Mus musculus Hpf1 Histone PARylation factor 1

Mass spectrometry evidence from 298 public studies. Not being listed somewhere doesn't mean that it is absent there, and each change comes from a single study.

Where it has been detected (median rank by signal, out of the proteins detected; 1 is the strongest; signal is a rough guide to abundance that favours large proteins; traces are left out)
* MIN6 cells: rank 1100 of 8300 (1 study)
* retinal progenitor cells: rank 910 of 4700 (1 study)
* bone marrow inflammatory monocytes: rank 1100 of 6700 (1 study)
* embryo head: rank 1200 of 7400 (1 study)
* pluripotent stem cells: rank 1200 of 7000 (1 study)
* lymph node T cells: rank 1200 of 7000 (1 study)
* activated splenocytes: rank 1100 of 5000 (1 study)
* B cells: rank 1300 of 6000 (3 studies, 960 to 1700)
* hematopoietic progenitor cells: rank 1300 of 6600 (1 study)
* ML-1 cells: rank 1400 of 7000 (1 study)
* pancreatic epithelial cells: rank 1200 of 5400 (1 study)
* blood progenitor cells: rank 1500 of 8300 (1 study)
* late 1-cell embryo: rank 1300 of 5200 (2 studies, 960 to 1600)
* preCFU-E bone marrow progenitors: rank 1200 of 4400 (1 study)
* Th2 cells: rank 1500 of 7200 (2 studies, 1200 to 1900)
* MII oocytes: rank 1300 of 5200 (3 studies, 1100 to 1400)
* activated CD4+ T cells: rank 1200 of 4600 (2 studies, 1000 to 1500)
* B16-F10 cells: rank 1600 of 7400 (1 study)
* T cells: rank 1400 of 6100 (3 studies, 1400 to 2000)
* thymus: rank 1700 of 7900 (2 studies, 1500 to 1800)
* bone marrow pro/pre-B cells: rank 1200 of 4200 (1 study)
* MutuDC cells: rank 1500 of 6400 (1 study)
* spleen B cells: rank 1500 of 5900 (2 studies)
* neural stem cells: rank 1500 of 6000 (2 studies, 1100 to 1900)
* cytotoxic T cells: rank 1600 of 6600 (5 studies, 1500 to 2000)
* pancreatic cancer cells: rank 1700 of 7100 (1 study)
* activated B cells: rank 1800 of 7800 (2 studies, 1700 to 1900)
* preMegE bone marrow progenitors: rank 1400 of 4200 (1 study)
* gastruloids: rank 1500 of 5000 (1 study)
* Ba/F3 cells: rank 1500 of 5300 (2 studies, 1400 to 1700)
* neuroblastoma tumor: rank 2000 of 8200 (2 studies, 1700 to 2200)
* CD8+ T cells: rank 1800 of 6500 (14 studies, middle half 1500 to 2000)
* 1-cell embryo: rank 1100 of 2500 (1 study)
* embryo: rank 1600 of 5400 (2 studies, 1200 to 2100)
* anterior presomitic mesoderm: rank 1900 of 7500 (1 study)
* posterior presomitic mesoderm: rank 1900 of 7400 (1 study)
* CD4+ T cells: rank 1900 of 7100 (7 studies, 1200 to 2900)
* Neuro-2a cells: rank 1900 of 6900 (3 studies, 1200 to 2400)
* MH22a cells: rank 1800 of 6300 (1 study)
* somites: rank 2000 of 7500 (1 study)
* leukemia stem cells: rank 1800 of 6100 (2 studies, 1500 to 2200)
* naive CD4+ T cells: rank 1300 of 3100 (3 studies, 1000 to 1600)
* lung adenocarcinoma cells: rank 1800 of 5500 (1 study)
* activated T cells: rank 1100 of 2300 (1 study)
* naive CD8+ T cells: rank 1700 of 4700 (2 studies, 1300 to 2000)
* natural killer cells: rank 1600 of 4600 (2 studies, 1200 to 2100)
* pre-B cells: rank 1300 of 3000 (2 studies, 1000 to 1600)
* LLC cells: rank 1800 of 5500 (1 study)
* RAW264.7 cells: rank 1800 of 5100 (4 studies, 990 to 1800)
* bone marrow neutrophils: rank 1600 of 4000 (3 studies, 1100 to 2800)
* pancreatic cancer organoids: rank 1900 of 5100 (1 study)
* neocortex: rank 1900 of 5100 (1 study)
* bone marrow monocytes: rank 1700 of 4100 (1 study)
* spleen: rank 2300 of 7500 (9 studies, middle half 2100 to 2700)
* bone marrow: rank 1800 of 4400 (4 studies, 1300 to 1800)
* embryonic stem cells: rank 1900 of 5000 (25 studies, middle half 1400 to 2400)
* neural retina: rank 2100 of 6200 (2 studies, 1800 to 2500)
* forearm bone: rank 2200 of 6400 (1 study)
* spermatocytes: rank 2300 of 7000 (1 study)
* lineage-negative bone marrow cells: rank 1700 of 4000 (1 study)
* head: rank 2100 of 5800 (1 study)
* mIMCD-3 cells: rank 2000 of 5100 (2 studies, 1300 to 2700)
* femur: rank 2200 of 6200 (1 study)
* pelvis: rank 2200 of 6100 (1 study)
* CGR8 cells: rank 2200 of 6000 (1 study)
* AML cells: rank 2100 of 5600 (1 study)
* marginal zone B cells: rank 2000 of 4900 (1 study)
* splenic marginal zone B cells: rank 2100 of 4900 (1 study)
* GT1-7 cells: rank 1800 of 3700 (1 study)
* immortalized macrophages: rank 2100 of 4900 (1 study)
* CLU177 cells: rank 1900 of 4100 (1 study)
* cortical neurons (Mus musculus with West Nile virus): rank 2100 of 4800 (1 study)
* preosteoclasts: rank 2200 of 5600 (1 study)
* primary myoblasts: rank 2300 of 6000 (1 study)
* Hoxb8-derived macrophages: rank 2200 of 5100 (2 studies, 2100 to 2200)
* IMG microglial cells: rank 2700 of 7700 (2 studies, 2600 to 2700)
* microglia: rank 2400 of 6300 (7 studies, 1600 to 3800)
* inhibitory forebrain neurons: rank 1900 of 3800 (1 study)
* lung neutrophils: rank 2000 of 4200 (1 study)
* BV-2 cells: rank 2500 of 6200 (3 studies, 2300 to 2900)
* spinal cord macrophages: rank 2900 of 8400 (1 study)
* peritoneal mast cells: rank 2200 of 4700 (1 study)
* spinal cord neural stem cells: rank 2300 of 5400 (1 study)
* embryonic cerebral cortex: rank 2500 of 6200 (2 studies, 2300 to 2700)
* synovial fluid cells: rank 1800 of 3100 (1 study)
* muscle stem cells: rank 2500 of 5900 (2 studies, 2000 to 2900)
* MPC3 cells: rank 1600 of 2500 (1 study)
* immortalized bone marrow-derived macrophages: rank 2400 of 5400 (2 studies, 2000 to 2800)
* kidney tubules: rank 2600 of 6600 (1 study)
* cortical neurons: rank 2600 of 6200 (4 studies, 1900 to 3800)
* B16 cells: rank 2500 of 5600 (1 study)
* bEnd.3 cells: rank 2500 of 5600 (1 study)
* lung tumor: rank 2400 of 5000 (2 studies, 1200 to 3500)
* E0771 cells: rank 2600 of 6000 (1 study)
* induced regulatory T cells: rank 2100 of 3800 (1 study)
* forebrain: rank 3000 of 7600 (1 study)
* spermatogonia: rank 2600 of 5900 (2 studies, 2600 to 2700)
* bone marrow-derived macrophages: rank 2700 of 6200 (7 studies, 2100 to 4000)
* retina: rank 2300 of 4500 (9 studies, middle half 1900 to 2400)
* round spermatids: rank 2700 of 6100 (2 studies, 2300 to 3200)
* blood myeloid cells: rank 2800 of 6000 (1 study)
* testis: rank 3100 of 7200 (5 studies, 930 to 3700)
* Th17 cells: rank 2400 of 4600 (2 studies, 2000 to 2900)
* RAW264.7 cells (Mus musculus with Streptococcus suis): rank 1900 of 2800 (1 study)
* C2C12 cells: rank 2800 of 6100 (2 studies, 2800 to 2900)
* colon: rank 3500 of 9400 (2 studies, 3200 to 3900)
* small cell lung cancer cells: rank 2800 of 5700 (1 study)
* γδT17 cells: rank 2900 of 6100 (1 study)
* ovary: rank 3100 of 6900 (2 studies, 2700 to 3400)
* MEF cells: rank 2700 of 5100 (1 study)
* BMA3.1A7 cells: rank 2800 of 5500 (1 study)
* colon epithelial cells: rank 3000 of 6200 (2 studies, 1800 to 4100)
* LM3 cells: rank 2900 of 5800 (1 study)
* peritoneal exudate cells: rank 2600 of 4700 (1 study)
* T-cell blasts: rank 2500 of 4100 (1 study)
* embryonic fibroblasts: rank 3100 of 6500 (15 studies, middle half 2500 to 4000)
* J774A.1 cells: rank 3000 of 5900 (1 study)
* jejunum: rank 3400 of 7600 (2 studies, 3100 to 3700)
* NSC-34 cells: rank 3100 of 6300 (1 study)
* NIH-3T3 cells: rank 3000 of 5800 (4 studies, 1800 to 3300)
* midbrain: rank 2800 of 5100 (1 study)
* striatum: rank 2900 of 5100 (1 study)
* splenic red pulp macrophages: rank 3200 of 6400 (1 study)
* Pfa1 cells: rank 2600 of 4100 (1 study)
* lung fibroblasts: rank 3600 of 7100 (1 study)
* calvaria: rank 2900 of 4600 (1 study)
* cortex: rank 3500 of 6700 (1 study)
* paw skin: rank 3600 of 6900 (2 studies, 3200 to 4000)
* Hoxb8 progenitor cells: rank 3000 of 4800 (1 study)
* kidney glomerulus: rank 4100 of 8800 (1 study)
* cultured microglia: rank 3700 of 7000 (1 study)
* spinal cord stem cell cultures: rank 3100 of 4900 (1 study)
* macrophages: rank 3300 of 5500 (2 studies, 2800 to 3800)
* peritoneal macrophages: rank 3700 of 6800 (1 study)
* small intestine: rank 3800 of 6900 (1 study)
* fibroblasts: rank 3700 of 6400 (2 studies, 3000 to 4300)
* mast cells: rank 3700 of 6600 (1 study)
* nucleus accumbens: rank 3400 of 5400 (1 study)
* diaphragm: rank 3600 of 6100 (1 study)
* cardiac outflow tract: rank 3700 of 6200 (1 study)
* glomeruli: rank 4700 of 9700 (1 study)
* late 2-cell embryo: rank 3500 of 5200 (2 studies, 3300 to 3600)
* heart: rank 3400 of 4900 (1 study)
* dorsal root ganglion: rank 4800 of 8800 (2 studies, 4200 to 5400)
* glomerulus: rank 4100 of 6200 (2 studies, 3800 to 4400)
* podocytes: rank 4500 of 7400 (1 study)
* tenocytes: rank 4100 of 6200 (1 study)
* N9 microglia: rank 4200 of 6300 (1 study)
* gonadal white adipocytes: rank 4600 of 7600 (1 study)
* Hepa 1-6 cells: rank 4600 of 7800 (1 study)
* primary neurons: rank 5100 of 9200 (1 study)
* brain: rank 5100 of 9400 (3 studies, 1500 to 6700)
* pancreatic islets: rank 5000 of 8500 (2 studies, 4800 to 5200)
* cerebral cortex: rank 4500 of 6800 (1 study)
* hippocampus: rank 4800 of 7700 (3 studies, 3500 to 5700)
* cerebellum: rank 4500 of 6700 (4 studies, 3800 to 4800)
* large intestine: rank 4900 of 7300 (1 study)
* intestine: rank 5100 of 7800 (2 studies, 5000 to 5200)
* kidney: rank 5400 of 8200 (3 studies, 3500 to 6900)
* lung: rank 5700 of 8400 (3 studies, 4300 to 5700)
* hepatoma cells: rank 5800 of 8600 (1 study)
* thalamus: rank 6100 of 8800 (1 study)

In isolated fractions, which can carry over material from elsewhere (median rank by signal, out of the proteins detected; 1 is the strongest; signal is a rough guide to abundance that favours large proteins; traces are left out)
* embryonic stem cells, nucleus: rank 550 of 4200 (3 studies, 550 to 1200)
* embryonic stem cells, chromatin: rank 1000 of 5600 (2 studies, 940 to 1100)
* early differentiated embryonic stem cells, chromatin: rank 930 of 4200 (1 study)
* epiblast stem cells, chromatin: rank 970 of 4000 (1 study)
* embryonic stem cells, nuclear extract: rank 890 of 3200 (2 studies, 650 to 1100)
* brain endothelial cells, extracellular vesicles: rank 1200 of 4900 (1 study)
* brain microvessels, microvascular fragments: rank 1600 of 9100 (1 study)
* bone marrow, cytoplasm: rank 1900 of 7300 (1 study)

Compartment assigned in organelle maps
* nucleus: RAW264.7 cells
* nuclear chromatin: E14TG2a cells
* chromatin: E14TG2a cells

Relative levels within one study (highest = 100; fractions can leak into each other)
* late 1-cell embryo 100, MII oocytes 94, late 2-cell embryo 16
* MII oocytes 100, late 1-cell embryo 68, blastocyst 25, 8-cell embryo 21, down to morula 15
* microglia 100, BV-2 cells 40, cultured microglia 16
* bone marrow 100, spleen 78, large intestine 24, stomach 23, down to gonadal adipose tissue 13
* paw skin 100, dorsal root ganglion 66, dorsal spinal cord 30

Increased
* mouse oocytes and preimplantation embryos; 8-cell embryo vs 4-cell embryo: quantified only in 8-cell (n=3)
* mouse embryonic fibroblasts and early iPSC colonies during reprogramming with Yamanaka factors; day 3 vs day 0 of reprogramming, CYLD-deficient: 2.3× (n=3)
* chromatin purified by SPACE from 46C mouse embryonic stem cells; 2i + LIF medium vs serum + LIF medium: 1.6× (n=2)
* epiblast-like cells differentiated for 48 h from mouse J1 embryonic stem cells vs naive mouse J1 embryonic stem cells cultured in 2i/LIF; epiblast-like cells (48 h differentiation) vs naive embryonic stem cells, both wild type: 1.6× (n=3)
* liver of mice; CDAHFD vs regular chow: 1.8× (n=6)
* CD11b-positive microglia isolated from cerebrum of mice; APP NL-G-F knock-in vs wild type, 12 months old: 1.6× (n=3)
* oocytes isolated from mouse ovaries; postnatal day 5 vs day 2: 1.9× (n=6)
* pancreas of mice; cerulein-induced acute pancreatitis vs sham: 1.5× (n=6)

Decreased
* cytoplasmic fraction of bone marrow cells from INR leukemic mice co-cultured with bone marrow endothelial cells; Compound 27 Elovl1 inhibitor (5 days) vs vehicle: 1.8× (n=3)
* brain of C57BL/6J mice; 4 weeks vs 1 week of age: 2.2× (n=9)
* primary CD4+ T cells from mice transduced with an empty vector; CD3/CD28 activation for 48 h vs non-stimulated, empty vector: 1.6× (n=4)
* cultured early preimplantation embryos of mice; cycloheximide (9 h) vs untreated (9 h): 13× (n=2)
* mouse EPP2 pancreatic cancer cells with doxycycline-induced Cas9; Elp3 knockout vs control, both with 50 nM rapamycin: 1.5× (n=5)
* mouse EPP2 pancreatic cancer cells with doxycycline-induced Cas9; 50 nM rapamycin (40 h) vs DMSO in Elp3 knockout cells: 1.6× (n=5)
* inguinal white adipose tissue of adult male C57BL/6J mice; high-fat diet-induced obesity vs chow-fed control: 1.6× (n=5)
* kidney of C57BL/6J mice; 4 weeks vs 1 week of age: 2.6× (n=10)
* late 2-cell embryos of B6D2F1 mice vs late 1-cell embryos of B6D2F1 mice; late 2-cell embryos vs late 1-cell embryos: 6.3× (n=2)
* mouse oocytes and preimplantation embryos; late 2-cell embryo vs late 1-cell embryo: 3.5× (n=3)
* whole lenses of postnatal day 1 C57BL/6J mice vs whole lenses of embryonic day 15.5 C57BL/6J mice; postnatal day 1 vs embryonic day 15.5, wild type: 1.4× (n=3)
* liver of female Lal-/- (lysosomal acid lipase-deficient) mice; lanifibranor (30 mg/kg, 21 days) vs vehicle: 2.5× (n=4)
* whole lung of C57BL/6 mice; old (24 months) vs young (3 months): quantified only in young (n=4)
* macrophages differentiated in culture from mouse Hoxb8 progenitors with M-CSF; poly(I:C) (10 µg/ml, 24 h) vs untrained: 1.5× (n=4)
* mouse embryonic fibroblast (MEF) cells; osmotic stress (sucrose 450 mosm/L, 24 h) vs control medium, both mock transfected: 3× (n=5)
* mouse embryonic fibroblast (MEF) cells; osmotic stress (sucrose 450 mosm/L, 24 h) vs control medium, both Bpgm knockdown: 3.3× (n=5)
* oocytes isolated from mouse ovaries; postnatal day 15 vs day 10: 3× (n=6)
* pancreatic islets of female mice; beta-cell Vps41 knockout vs floxed control: 2.1× (n=3)
* serum-free conditioned medium of mouse RAW264.7 macrophage cells; DMXAA (4 h) vs DMSO: 1.9× (n=3)
* small intestinal crypts of young mice; dietary restriction vs ad libitum feeding: 2.2× (n=4)
* spleen of C57BL/6J mice; 4 weeks vs 1 week of age: 1.5× (n=10)
* subcutaneous white adipose tissue of male C57BL/6J mice; cold (5 °C) vs thermoneutral (30 °C), 3 weeks: 1.7× (n=5)

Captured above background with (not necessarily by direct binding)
* streptavidin pull-downs of EdU-labelled DNA-bound proteins from murine polyomavirus-infected C57 mouse embryonic fibroblasts; EdU pulse-chase (2 h) vs DMSO control with 2 h chase: quantified only in Chase EdU (n=5)

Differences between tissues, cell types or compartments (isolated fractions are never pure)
* Mus musculus; dorsal spinal cord vs dorsal root ganglia: 2.2× lower (n=6)
* fractions of E14 mouse embryonic stem cells; nuclear extract vs cytosolic fraction: 4.3× higher (n=2)
* Mus musculus; outer nuclear layer vs photoreceptor segments, in control mice: 4.4× higher (n=6)